## nucleosome assembly protein (NAP), putative (Tb927.1.2210), Trypanosoma brucei

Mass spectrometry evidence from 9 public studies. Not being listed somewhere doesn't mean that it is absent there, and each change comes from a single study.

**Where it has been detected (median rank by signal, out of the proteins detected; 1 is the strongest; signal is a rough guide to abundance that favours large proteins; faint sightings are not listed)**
- bloodstream form	#860 of 3900 (1 study)
- cultured cells	#1200 of 3600 (6 studies, 1000 to 2000)
- bloodstream-form parasites (Trypanosoma brucei brucei with Mus musculus)	#1900 of 5300 (1 study)

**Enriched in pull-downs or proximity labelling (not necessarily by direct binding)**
- RH2C-HA pull-down vs wild-type control pull-down, in anti-HA immunoprecipitations from procyclic-form Trypanosoma brucei cells: 2.7-fold (n=4)